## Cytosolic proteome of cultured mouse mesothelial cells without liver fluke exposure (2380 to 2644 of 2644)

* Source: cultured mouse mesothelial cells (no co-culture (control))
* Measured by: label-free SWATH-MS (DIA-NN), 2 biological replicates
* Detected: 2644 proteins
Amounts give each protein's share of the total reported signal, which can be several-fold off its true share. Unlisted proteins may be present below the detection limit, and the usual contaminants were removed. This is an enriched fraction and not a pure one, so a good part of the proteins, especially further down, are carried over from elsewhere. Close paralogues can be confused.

| Symbol | Accession | Amount (ppm) | Seen in |
| --- | --- | --- | --- |
| Rrp1 | P56183 | 6.5 | 1/2 |
| Sin3a | Q60520 | 6.4 | 1/2 |
| Snf8 | Q9CZ28 | 6.4 | 1/2 |
| Fam120b | Q6RI63 | 6.4 | 1/2 |
| Ppic | P30412 | 6.4 | 1/2 |
| Tbc1d5 | Q80XQ2 | 6.4 | 1/2 |
| Xab2 | Q9DCD2 | 6.4 | 1/2 |
| Septin5 | Q9Z2Q6 | 6.4 | 1/2 |
| Noc3l | Q8VI84 | 6.4 | 1/2 |
| Rab34 | Q64008 | 6.4 | 1/2 |
| Gga1 | Q8R0H9 | 6.4 | 1/2 |
| Niban1 | Q3UW53 | 6.3 | 1/2 |
| Trip11 | E9Q512 | 6.3 | 1/2 |
| Rpap3 | Q9D706 | 6.3 | 1/2 |
| Ppp3ca | P63328 | 6.3 | 1/2 |
| Gorasp2 | Q99JX3 | 6.3 | 1/2 |
| Nmt2 | O70311 | 6.3 | 2/2 |
| Dnajc3 | Q91YW3 | 6.3 | 1/2 |
| Med17 | Q8VCD5 | 6.2 | 1/2 |
| Pnn | O35691 | 6.2 | 1/2 |
| Gins4 | Q99LZ3 | 6.2 | 1/2 |
| Utp15 | Q8C7V3 | 6.2 | 1/2 |
| Klhl11 | Q8CE33 | 6.2 | 1/2 |
| Pdpk1 | Q9Z2A0 | 6.2 | 1/2 |
| Lacc1 | Q8BZT9 | 6.2 | 1/2 |
| Ddx18 | Q8K363 | 6.2 | 2/2 |
| Csad | Q9DBE0 | 6.1 | 1/2 |
| Hip1 | Q8VD75 | 6.1 | 1/2 |
| Traf1 | P39428 | 6.1 | 1/2 |
| Gpn3 | Q9D3W4 | 6 | 1/2 |
| Hpf1 | Q8CFE2 | 6 | 1/2 |
| Commd9 | Q8K2Q0 | 6 | 1/2 |
| Ccnt1 | Q9QWV9 | 6 | 1/2 |
| Ppp1r9b | Q6R891 | 5.9 | 1/2 |
| Arhgef6 | Q8K4I3 | 5.9 | 1/2 |
| Nol10 | Q5RJG1 | 5.9 | 1/2 |
| Ppip5k2 | Q6ZQB6 | 5.9 | 1/2 |
| Engase | Q8BX80 | 5.9 | 1/2 |
| Nhlrc2 | Q8BZW8 | 5.9 | 1/2 |
| Zer1 | Q80ZJ6 | 5.9 | 1/2 |
| Irf2bp2 | E9Q1P8 | 5.9 | 1/2 |
| Ctnna1 | P26231 | 5.9 | 1/2 |
| Stam | P70297 | 5.8 | 1/2 |
| Bloc1s4 | Q8VED2 | 5.8 | 1/2 |
| Prkd3 | Q8K1Y2 | 5.8 | 1/2 |
| Polr2j | O08740 | 5.8 | 1/2 |
| Rab5a | Q9CQD1 | 5.8 | 1/2 |
| Pik3c3 | Q6PF93 | 5.8 | 1/2 |
| Cttnbp2nl | Q99LJ0 | 5.8 | 1/2 |
| Ube3a | O08759 | 5.8 | 1/2 |
| E2f4 | Q8R0K9 | 5.8 | 1/2 |
| Arhgef7 | Q9ES28 | 5.7 | 1/2 |
| Fhip2a | Q8CDM8 | 5.7 | 1/2 |
| Cdk16/Cdk18/Cdk17 | Q04735 | 5.7 | 1/2 |
| Kyat1 | Q8BTY1 | 5.7 | 1/2 |
| Pcolce | Q61398 | 5.7 | 1/2 |
| Ncam1 | P13595 | 5.7 | 1/2 |
| Morf4l2 | Q9R0Q4 | 5.7 | 1/2 |
| Psme4 | Q5SSW2 | 5.6 | 1/2 |
| Srpk2 | O54781 | 5.6 | 1/2 |
| Ndc80 | Q9D0F1 | 5.6 | 1/2 |
| Pacs1 | Q8K212 | 5.6 | 1/2 |
| Pum3 | Q8BKS9 | 5.6 | 1/2 |
| Mnat1 | P51949 | 5.5 | 1/2 |
| Utrn | E9Q6R7 | 5.5 | 1/2 |
| Thada | A8C756 | 5.5 | 1/2 |
| Ccdc50 | Q810U5 | 5.5 | 1/2 |
| Gpn1 | Q8VCE2 | 5.5 | 1/2 |
| Rpl22l1 | Q9D7S7 | 5.5 | 1/2 |
| Klhl22 | Q99JN2 | 5.5 | 1/2 |
| Esyt1 | Q3U7R1 | 5.5 | 1/2 |
| Ahsa2 | Q8N9S3 | 5.4 | 1/2 |
| Lmnb1 | P14733 | 5.4 | 1/2 |
| Cobll1 | Q3UMF0 | 5.4 | 1/2 |
| Luc7l | Q9CYI4 | 5.4 | 1/2 |
| Acbd5 | Q5XG73 | 5.4 | 1/2 |
| Palld | Q9ET54 | 5.4 | 1/2 |
| Tbk1 | Q9WUN2 | 5.4 | 1/2 |
| Mlf2 | Q99KX1 | 5.3 | 1/2 |
| Hypk | Q9CR41 | 5.3 | 1/2 |
| Aamdc | Q8R0P4 | 5.3 | 1/2 |
| Sacs | Q9JLC8 | 5.3 | 1/2 |
| Nemf | Q8CCP0 | 5.3 | 1/2 |
| Cyria | Q8BHZ0 | 5.2 | 1/2 |
| Ehbp1 | Q69ZW3 | 5.2 | 1/2 |
| Ppp1r14b | Q62084 | 5.2 | 1/2 |
| Ik | Q9Z1M8 | 5.2 | 1/2 |
| Tut1 | Q8R3F9 | 5.2 | 1/2 |
| Bcap31 | Q61335 | 5.1 | 1/2 |
| Ptgr3 | Q8BGC4 | 5.1 | 1/2 |
| Maged1 | Q9QYH6 | 5.1 | 1/2 |
| Tns3 | Q5SSZ5 | 5.1 | 1/2 |
| Fcsk | Q7TMC8 | 5.1 | 1/2 |
| Afdn | Q9QZQ1 | 5 | 1/2 |
| Tdp1 | Q8BJ37 | 5 | 1/2 |
| Atg7 | Q9D906 | 5 | 1/2 |
| Gipc1 | Q9Z0G0 | 5 | 1/2 |
| Cuta | Q9CQ89 | 5 | 1/2 |
| Sh3kbp1 | Q8R550 | 4.9 | 1/2 |
| Inpp1 | P49442 | 4.9 | 1/2 |
| Stat5b | P42232 | 4.9 | 1/2 |
| Rtf2 | Q99K95 | 4.9 | 1/2 |
| Vcpip1 | Q8CDG3 | 4.9 | 1/2 |
| Mindy3 | Q9CV28 | 4.9 | 1/2 |
| Ppan | Q91YU8 | 4.9 | 1/2 |
| Nelfa | Q8BG30 | 4.9 | 1/2 |
| Cks1b | P61025 | 4.8 | 1/2 |
| H6pd | Q8CFX1 | 4.8 | 1/2 |
| Def6 | Q8C2K1 | 4.8 | 1/2 |
| Lrrc1 | Q80VQ1 | 4.8 | 1/2 |
| Ppp2ca | P63330 | 4.8 | 1/2 |
| Pcid2 | Q8BFV2 | 4.8 | 1/2 |
| Hddc3 | Q9D114 | 4.7 | 1/2 |
| Kpna4 | O35343 | 4.7 | 1/2 |
| Vac14 | Q80WQ2 | 4.7 | 1/2 |
| Pcm1 | Q9R0L6 | 4.7 | 1/2 |
| transcript=maker-scaffold10x_142_pilon-snap-gene-0.84-mRNA-1 | maker-scaffold10x_142_pilon-snap-gene-0. | 4.7 | 1/2 |
| Timm10b | Q9WV96 | 4.6 | 1/2 |
| Eef2k | O08796 | 4.6 | 1/2 |
| Ptpn9 | O35239 | 4.6 | 1/2 |
| Clasp1 | Q80TV8 | 4.5 | 1/2 |
| Gsk3a | Q2NL51 | 4.5 | 1/2 |
| Asah1 | Q9WV54 | 4.5 | 1/2 |
| Acads | Q07417 | 4.5 | 1/2 |
| Fanci | Q8K368 | 4.5 | 1/2 |
| Sec24b | Q80ZX0 | 4.4 | 1/2 |
| Nop9 | Q8BMC4 | 4.4 | 1/2 |
| Rnf113a2 | Q14B01 | 4.4 | 1/2 |
| Rpf2 | Q9JJ80 | 4.4 | 1/2 |
| Sfswap | Q3USH5 | 4.3 | 1/2 |
| Crbn | Q8C7D2 | 4.3 | 1/2 |
| Tor1aip2 | Q9ER81 | 4.3 | 1/2 |
| Nudt4 | Q8R2U6 | 4.3 | 1/2 |
| Med30 | Q9CQI9 | 4.3 | 1/2 |
| Q9CRC3 | Q9CRC3 | 4.3 | 1/2 |
| Fntb | Q8K2I1 | 4.2 | 1/2 |
| Gga3 | Q8BMI3 | 4.2 | 1/2 |
| Tbce | Q8CIV8 | 4.2 | 1/2 |
| Tfip11 | Q9ERA6 | 4.2 | 1/2 |
| Ankrd28 | Q505D1 | 4.2 | 1/2 |
| Gabpa | Q00422 | 4.2 | 1/2 |
| Mrfap1 | Q9CQL7 | 4.2 | 2/2 |
| Fem1b | Q9Z2G0 | 4.2 | 1/2 |
| Focad | A2AKG8 | 4.2 | 1/2 |
| Rbbp5 | Q8BX09 | 4.1 | 1/2 |
| Slc25a11 | Q9CR62 | 4.1 | 1/2 |
| Nck1 | Q99M51 | 4.1 | 1/2 |
| Basp1 | Q91XV3 | 4.1 | 2/2 |
| Spast | Q9QYY8 | 4 | 1/2 |
| Pop1 | Q8K205 | 4 | 1/2 |
| Rbm17 | Q8JZX4 | 3.9 | 1/2 |
| Gemin8 | Q8BHE1 | 3.9 | 1/2 |
| Commd4 | Q9CQ02 | 3.9 | 1/2 |
| Ptpdc1 | Q6NZK8 | 3.9 | 1/2 |
| Qsox2 | Q3TMX7 | 3.9 | 1/2 |
| Leo1 | Q5XJE5 | 3.8 | 1/2 |
| Zfand6 | Q9DCH6 | 3.8 | 1/2 |
| Wdr37 | Q8CBE3 | 3.8 | 1/2 |
| Sdf2 | Q9DCT5 | 3.8 | 1/2 |
| Gpatch8 | A2A6A1 | 3.8 | 1/2 |
| Thoc7 | Q7TMY4 | 3.8 | 1/2 |
| Nfyb | P63139 | 3.7 | 1/2 |
| Srsf11 | E9Q6E5 | 3.7 | 1/2 |
| Usp25 | P57080 | 3.7 | 2/2 |
| Qrsl1 | Q9CZN8 | 3.7 | 1/2 |
| Dhx38 | Q80X98 | 3.7 | 1/2 |
| Rab5b | P61021 | 3.7 | 1/2 |
| Trim47 | Q8C0E3 | 3.7 | 1/2 |
| Rpl7l1 | Q9D8M4 | 3.6 | 1/2 |
| Bcar1 | Q61140 | 3.6 | 1/2 |
| Ss18 | Q62280 | 3.6 | 1/2 |
| Mtor | Q9JLN9 | 3.6 | 1/2 |
| Nde1 | Q9CZA6 | 3.6 | 1/2 |
| Naf1 | Q3UMQ8 | 3.5 | 1/2 |
| Snap29 | Q9ERB0 | 3.5 | 1/2 |
| Eif2d | Q61211 | 3.5 | 1/2 |
| C2cd5 | Q7TPS5 | 3.5 | 1/2 |
| Brk1 | Q91VR8 | 3.5 | 1/2 |
| Gtf3c5 | Q8R2T8 | 3.5 | 1/2 |
| Nrf1 | Q9WU00 | 3.4 | 1/2 |
| Cnot10 | Q8BH15 | 3.4 | 1/2 |
| Tfcp2 | Q9ERA0 | 3.4 | 1/2 |
| Epb41 | P48193 | 3.3 | 1/2 |
| Mtmr14 | Q8VEL2 | 3.3 | 1/2 |
| Srsf9 | Q9D0B0 | 3.3 | 1/2 |
| Ppa2 | Q91VM9 | 3.3 | 1/2 |
| Gak | Q99KY4 | 3.2 | 1/2 |
| Nadsyn1 | Q711T7 | 3.2 | 1/2 |
| Xrcc1 | Q60596 | 3.2 | 1/2 |
| Epn1 | Q80VP1 | 3.1 | 1/2 |
| Prkab1 | Q9R078 | 3.1 | 1/2 |
| Mms19 | Q9D071 | 3.1 | 1/2 |
| Rbm26 | Q6NZN0 | 3.1 | 1/2 |
| Akap13 | E9Q394 | 3 | 1/2 |
| Smg9 | Q9DB90 | 3 | 1/2 |
| Gfer | P56213 | 3 | 1/2 |
| Dmd | P11531 | 3 | 1/2 |
| Cnot11 | Q9CWN7 | 3 | 1/2 |
| Acad11 | Q80XL6 | 2.9 | 1/2 |
| Kif1b | Q60575 | 2.9 | 1/2 |
| Rab3gap1 | Q80UJ7 | 2.8 | 1/2 |
| Mpi | Q924M7 | 2.8 | 1/2 |
| Akr7a2 | Q8CG76 | 2.8 | 1/2 |
| transcript=maker-scaffold10x_503_pilon-snap-gene-0.72-mRNA-1 | maker-scaffold10x_503_pilon-snap-gene-0. | 2.8 | 1/2 |
| Gstk1 | Q9DCM2 | 2.7 | 1/2 |
| Riox2 | Q8CD15 | 2.7 | 1/2 |
| Tgfb1i1 | Q62219 | 2.7 | 1/2 |
| Rnf214 | Q8BFU3 | 2.7 | 1/2 |
| Cdk5 | P49615 | 2.7 | 1/2 |
| Neu2 | Q9JMH3 | 2.7 | 1/2 |
| Cog2 | Q921L5 | 2.7 | 1/2 |
| Ppwd1 | Q8CEC6 | 2.6 | 1/2 |
| Nek6 | Q9ES70 | 2.6 | 1/2 |
| Exosc10 | P56960 | 2.5 | 1/2 |
| Tom1 | O88746 | 2.5 | 1/2 |
| Noa1 | Q9JJG9 | 2.5 | 1/2 |
| Rel | P15307 | 2.5 | 1/2 |
| Ptgr2 | Q8VDQ1 | 2.5 | 1/2 |
| Scamp2 | Q9ERN0 | 2.5 | 1/2 |
| Crlf3 | Q9Z2L7 | 2.4 | 1/2 |
| Gdap2 | Q9DBL2 | 2.4 | 1/2 |
| Cetn2 | Q9R1K9 | 2.4 | 1/2 |
| Marcks | P26645 | 2.4 | 1/2 |
| Nck2 | O55033 | 2.3 | 1/2 |
| Ephb2 | P54763 | 2.3 | 1/2 |
| Ikbkb | O88351 | 2.3 | 1/2 |
| Apool | Q78IK4 | 2.3 | 1/2 |
| Fbxl20 | Q9CZV8 | 2.2 | 1/2 |
| Tbpl1 | P62340 | 2.2 | 1/2 |
| Vps52 | Q8C754 | 2.2 | 1/2 |
| Idh2 | P54071 | 2.1 | 1/2 |
| Crnkl1 | P63154 | 2.1 | 1/2 |
| Brd4 | Q9ESU6 | 2 | 1/2 |
| Dtd1 | Q9DD18 | 2 | 1/2 |
| Usp39 | Q3TIX9 | 1.9 | 1/2 |
| Ccdc22 | Q9JIG7 | 1.9 | 1/2 |
| Tsc22d1 | P62500 | 1.9 | 1/2 |
| Pdcd2l | Q8C5N5 | 1.8 | 1/2 |
| Pde4dip | Q80YT7 | 1.8 | 1/2 |
| Krt19 | P19001 | 1.8 | 1/2 |
| Med4 | Q9CQA5 | 1.8 | 1/2 |
| Chmp7 | Q8R1T1 | 1.8 | 1/2 |
| Map7d1 | A2AJI0 | 1.7 | 1/2 |
| Phka1 | P18826 | 1.7 | 1/2 |
| Rmdn3 | Q3UJU9 | 1.7 | 1/2 |
| Cnot9 | Q9JKY0 | 1.6 | 1/2 |
| Scfd2 | Q8BTY8 | 1.6 | 1/2 |
| Ecd | Q9CS74 | 1.6 | 1/2 |
| Kras | P32883 | 1.5 | 1/2 |
| Gemin4 | Q6P6L6 | 1.5 | 1/2 |
| Lxn | P70202 | 1.4 | 1/2 |
| Tut7 | Q5BLK4 | 1.3 | 1/2 |
| Snx17 | Q8BVL3 | 1.3 | 1/2 |
| Macf1 | Q9QXZ0 | 1.3 | 1/2 |
| Urgcp | Q5NCI0 | 1.3 | 1/2 |
| Gatad2a | Q8CHY6 | 1.3 | 1/2 |
| Srp19 | Q9D7A6 | 1.1 | 1/2 |
| Ppp1r10 | Q80W00 | 0.8 | 1/2 |
| Hmgn1 | P18608 | 0.79 | 1/2 |
| Kif13b | A0A286YCV9 | 0.68 | 1/2 |
| Araf | P04627 | 0.67 | 1/2 |
| Ubxn4 | Q8VCH8 | 0.6 | 1/2 |
| Fbxo7 | Q3U7U3 | 0.58 | 1/2 |
| Ccdc93 | Q7TQK5 | 0.54 | 1/2 |
| Ninj1 | O70131 | 0.36 | 1/2 |